**rplJ, Large ribosomal subunit protein uL10, Francisella tularensis**

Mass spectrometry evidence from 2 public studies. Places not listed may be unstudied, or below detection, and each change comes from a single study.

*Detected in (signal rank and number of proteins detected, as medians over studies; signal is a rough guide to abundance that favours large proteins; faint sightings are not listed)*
cultured cells — no. 25 of 1300 (1 study)

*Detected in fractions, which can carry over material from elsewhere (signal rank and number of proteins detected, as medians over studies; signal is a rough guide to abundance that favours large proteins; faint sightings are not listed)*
cultured cells, membranes — no. 28 of 1100 (1 study)

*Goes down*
membrane-enriched fraction of Francisella tularensis subsp. novicida U112 cultures; lpxD1 null mutant vs wild type, both at 21 °C: 1.9× (n=3)
membrane-enriched fraction of Francisella tularensis subsp. novicida U112 cultures; lpxD1 null mutant vs wild type, both at 25 °C: 1.8× (n=3)